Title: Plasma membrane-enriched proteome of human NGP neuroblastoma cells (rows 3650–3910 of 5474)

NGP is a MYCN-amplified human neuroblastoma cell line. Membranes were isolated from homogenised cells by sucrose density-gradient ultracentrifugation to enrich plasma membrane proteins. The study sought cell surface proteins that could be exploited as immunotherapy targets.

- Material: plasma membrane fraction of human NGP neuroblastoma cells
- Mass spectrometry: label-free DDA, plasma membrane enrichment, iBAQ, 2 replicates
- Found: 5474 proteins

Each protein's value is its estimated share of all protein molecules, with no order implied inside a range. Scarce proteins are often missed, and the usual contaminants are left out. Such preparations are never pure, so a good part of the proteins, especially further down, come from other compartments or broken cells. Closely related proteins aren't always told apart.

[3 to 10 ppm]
ABCG1: usual location: endoplasmic reticulum and Golgi; ABHD13: usual location: membrane; ABHD14B: usual location: cytoplasm and nucleus; ACBD3: usual location: Golgi and mitochondrion; ACO1: usual location: cytoplasm and cytosol; ADCY3: usual location: cell membrane and cytoplasm; ADGRL3: usual location: cell membrane and postsynaptic cell membrane; ADI1: usual location: cytoplasm and nucleus; AKT1: usual location: cytoplasm and nucleus; ALDH2: usual location: mitochondrion; ALG13: usual location: endoplasmic reticulum; ALPL: usual location: cell membrane and extracellular vesicle membrane; ALS2CL: usual location: cytoplasm; ANAPC1.
ANKHD1: usual location: cytoplasm; AP5Z1: usual location: cytoplasm and nucleus; APTX: usual location: nucleus and nucleoplasm; ARID1A: usual location: nucleus; ARL10; ARL13B: usual location: cell projection and cilium membrane; ARL5B; ARRB1: usual location: cytoplasm and nucleus; ARRDC3: usual location: cytoplasm and cell membrane; ARV1: usual location: endoplasmic reticulum; ATXN2: usual location: cytoplasm; B3GNT2: usual location: Golgi; BACC1: usual location: nucleus; BAK1: usual location: mitochondrion.
BECN1: usual location: cytoplasm and Golgi; C2CD2L: usual location: endoplasmic reticulum and cell membrane; C9orf72: usual location: cytoplasm and nucleus; CADM4: usual location: membrane; CBX4: usual location: nucleus; CCDC137: usual location: chromosome; CCDC25: usual location: cell membrane and endomembrane system; CCDC59: usual location: nucleus; CD276: usual location: membrane; CDC42BPB: usual location: cytoplasm and cell membrane; CDC42EP4: usual location: endomembrane system and cytoplasm; CDK5RAP2: usual location: cytoplasm and cytoskeleton; CDK9: usual location: nucleus and cytoplasm; CEP170: usual location: cytoplasm and cytoskeleton.
CEP97: usual location: cytoplasm and cytoskeleton; CERS1: usual location: endoplasmic reticulum; CETN2: usual location: cytoplasm and cytoskeleton; CINP: usual location: nucleus; CMIP: usual location: nucleus and cytoplasm; CNN2; CNNM2: usual location: cell membrane; COA1: usual location: mitochondrion; CPNE2: usual location: cytoplasm and nucleus; CRNKL1: usual location: nucleus; CSGALNACT2: usual location: Golgi; CUL5: usual location: nucleus; DAB1: usual location: cytoplasm; DCXR: usual location: membrane.
DIPK1B: usual location: endoplasmic reticulum; ECHS1: usual location: mitochondrion; EFNB3: usual location: membrane; EIF2AK3: usual location: endoplasmic reticulum; EIF4E2: usual location: cytoplasm and p-body; EPB41L1: usual location: cytoplasm and cytoskeleton; EPN2: usual location: cytoplasm and cytoplasmic vesicle; ETFDH: usual location: mitochondrion; EYA3: usual location: cytoplasm and nucleus; FAM136A; FAM234B: usual location: membrane and Golgi; FASTKD5: usual location: mitochondrion; FBXL2: usual location: membrane; FBXW11: usual location: cytoplasm and nucleus.
FER: usual location: cytoplasm and cytoskeleton; FHIP2A; FN3KRP; FOXK1: usual location: nucleus and cytoplasm; GALNS: usual location: lysosome; GATD3: usual location: mitochondrion; GCSH: usual location: mitochondrion; GEMIN8: usual location: nucleus and gem; GIT2; GK/GK3: usual location: mitochondrion and nucleus; GLYR1: usual location: nucleus and chromosome; GMDS; GOLGA3: usual location: cytoplasm and Golgi; GOLPH3: usual location: Golgi and mitochondrion.
GPR155: usual location: lysosome; GPRC5C: usual location: cell membrane and cytoplasmic vesicle membrane; GPSM2: usual location: cytoplasm and cell cortex; GRK5: usual location: cytoplasm and nucleus; GSR: usual location: mitochondrion and cytoplasm; GTF2E2: usual location: nucleus; GTF3C1: usual location: nucleus; GTF3C3: usual location: nucleus; HLA-A: usual location: cell membrane and endoplasmic reticulum; IRF2BPL: usual location: nucleus; IRS2: usual location: cytoplasm and cytosol; ISG20L2: usual location: nucleus and nucleolus; ITPR2: usual location: endoplasmic reticulum and cytoplasmic vesicle; KCNH1: usual location: cell membrane and nucleus.
KDM1B: usual location: nucleus and chromosome; KIAA1549: usual location: membrane and cell projection; KTI12; LAMB1: usual location: secreted and extracellular space; LARP4: usual location: cytoplasm and stress granule; LARP7: usual location: nucleus and nucleoplasm; LDLRAD3: usual location: cell membrane; LIMS1: usual location: cell junction and focal adhesion; LMNA: usual location: nucleus and nucleoplasm; LMTK2: usual location: membrane; MAP3K7: usual location: cytoplasm and cell membrane; MAP7D1: usual location: cytoplasm and cytoskeleton; MAPK10: usual location: cytoplasm and membrane; MAPK8IP3: usual location: cytoplasm and Golgi.
MBOAT7: usual location: endoplasmic reticulum; MCUR1: usual location: mitochondrion; ME2: usual location: mitochondrion; METTL9: usual location: endoplasmic reticulum and mitochondrion; MGRN1: usual location: early endosome and cytoplasm; MIB1: usual location: cytoplasm and cytoskeleton; MLX: usual location: cytoplasm and nucleus; MPI: usual location: cytoplasm; MRPL13: usual location: mitochondrion; MRPL38: usual location: mitochondrion; MRPL52: usual location: mitochondrion; MRPL55: usual location: mitochondrion; MRPL58: usual location: mitochondrion; MT-ND4: usual location: mitochondrion.
MTA1: usual location: nucleus and cytoplasm; MTA2: usual location: nucleus; MTMR14: usual location: cytoplasm; MTMR6: usual location: cytoplasm and endoplasmic reticulum; NAA25: usual location: cytoplasm; NAF1: usual location: cytoplasm and nucleus; NAXE: usual location: mitochondrion and secreted; NCR3LG1: usual location: cell membrane; NDUFB11: usual location: mitochondrion; NDUFV3: usual location: mitochondrion; NECTIN3: usual location: cell membrane and postsynaptic cell membrane; NEDD1: usual location: cytoplasm and cytoskeleton; NEFH: usual location: cytoplasm and cytoskeleton; NELFA: usual location: nucleus.
NFASC: usual location: cell membrane and cell junction; NHERF2: usual location: endomembrane system and nucleus; NME7: usual location: cytoplasm and cytoskeleton; NOL7: usual location: nucleus and nucleolus; NRCAM: usual location: cell membrane and cell projection; OAS3: usual location: cytoplasm and nucleus; OGT: usual location: nucleus and cytoplasm; ORC3: usual location: nucleus and chromosome; OSBPL9: usual location: late endosome membrane and Golgi; OXA1L: usual location: mitochondrion; P3H1: usual location: endoplasmic reticulum and secreted; PAK1: usual location: cytoplasm and cell junction; PALD1: usual location: cytoplasm and cytosol; PCDHB8: usual location: cell membrane.
PCDHGB5: usual location: cell membrane; PDF: usual location: mitochondrion; PDS5B: usual location: nucleus; PEG10: usual location: extracellular vesicle membrane and cytoplasm; PELO: usual location: cytoplasm; PEPD; PGGT1B; PI4KA: usual location: cytoplasm and cell membrane; PIH1D1: usual location: nucleus; PIP5K1A: usual location: cell membrane and cytoplasm; PISD: usual location: mitochondrion and cytoplasm; PKP2: usual location: nucleus and cell junction; PLCG1: usual location: cell projection and lamellipodium; PLGRKT: usual location: cell membrane.
PLPPR3: usual location: membrane; PLSCR3: usual location: mitochondrion and nucleus; PLXNA2: usual location: cell membrane; PMF1: usual location: nucleus and chromosome; PMM2: usual location: cytoplasm; PNMA2: usual location: nucleus and nucleolus; PNPLA8: usual location: endoplasmic reticulum and mitochondrion; POLA2: usual location: nucleus; POLD2: usual location: nucleus; POLR1A: usual location: nucleus and nucleolus; POLR2L: usual location: nucleus and nucleolus; POMT2: usual location: endoplasmic reticulum; PPM1F; PPP1R10: usual location: nucleus and chromosome.
PPP1R2B/PPP1R2; PPP6R1: usual location: cytoplasm; PRNP: usual location: cell membrane and Golgi; PTK2: usual location: cell junction and focal adhesion; PTPRS: usual location: cell membrane and cell projection; QNG1; QTRT2: usual location: cytoplasm and mitochondrion; RAD23A: usual location: nucleus; RALGAPB; RANBP3: usual location: cytoplasm and nucleus; RBM26; RBM33: usual location: nucleus and cytoplasm; RBMS1/RBMS3: usual location: nucleus; RCOR1: usual location: nucleus.
REPS1: usual location: membrane and clathrin-coated pit; RFC1: usual location: nucleus; RFT1: usual location: endoplasmic reticulum; RNF112: usual location: membrane and cytoplasm; ROR1: usual location: membrane and cell projection; RPAP3; RRP15; SASS6: usual location: cytoplasm and cytoskeleton; SEC22A: usual location: endoplasmic reticulum; SERINC3: usual location: cell membrane and Golgi; SIN3A: usual location: nucleus and nucleolus; SLC25A46: usual location: mitochondrion; SLC2A8: usual location: cell membrane and cytoplasmic vesicle membrane; SLC35B4: usual location: endoplasmic reticulum.
SLC9A6: usual location: endosome membrane and recycling endosome membrane; SNX30: usual location: early endosome membrane; SOAT1: usual location: endoplasmic reticulum; SPAG5: usual location: cytoplasm and cytoskeleton; ST6GAL1: usual location: Golgi and secreted; ST7: usual location: membrane; STAG2: usual location: nucleus and chromosome; STIM2: usual location: endoplasmic reticulum; STK24: usual location: cytoplasm and nucleus; SYN2: usual location: synapse; TACC2: usual location: cytoplasm and nucleus; TAOK2: usual location: cytoplasmic vesicle membrane and cytoplasm; TARBP2: usual location: cytoplasm and perinuclear region; TARS3: usual location: cytoplasm and nucleus.
TATDN1: usual location: nucleus; TBC1D10B: usual location: cytoplasm and cell membrane; TCOF1: usual location: nucleus and nucleolus; THOC2: usual location: nucleus and cytoplasm; TKFC; TMEM161A: usual location: membrane; TMEM63C: usual location: endoplasmic reticulum and cell membrane; TRA2A: usual location: nucleus; TRAF4: usual location: cytoplasm and nucleus; TRAF6: usual location: cytoplasm and cell cortex; TRAPPC5: usual location: Golgi and endoplasmic reticulum; TRIM13: usual location: endoplasmic reticulum; TRIM4: usual location: cytoplasm; TRMT6: usual location: nucleus.
TRPM7: usual location: cell membrane and cytoplasmic vesicle membrane; TSR1: usual location: nucleus and nucleolus; TTC21B: usual location: cytoplasm and cytoskeleton; TTC4: usual location: nucleus and nucleoplasm; TYW1; UAP1: usual location: cytoplasm and cytosol; UFD1: usual location: nucleus and cytoplasm; UNC45A: usual location: cytoplasm and perinuclear region; USP15: usual location: cytoplasm and nucleus; USP24; VPS39: usual location: cytoplasm and lysosome; VPS41: usual location: endosome membrane and late endosome membrane; VPS54: usual location: Golgi and membrane; WDCP.
WDR20: usual location: cytoplasm and nucleus; WDR81: usual location: early endosome membrane and late endosome membrane; WLS: usual location: Golgi and cytoplasmic vesicle membrane; XPO4: usual location: cytoplasm and nucleus; YTHDF3: usual location: cytoplasm and cytosol; ZC2HC1A; ZNF330: usual location: nucleus and nucleolus; ZNF574: usual location: nucleus; ZNF830: usual location: nucleus and chromosome.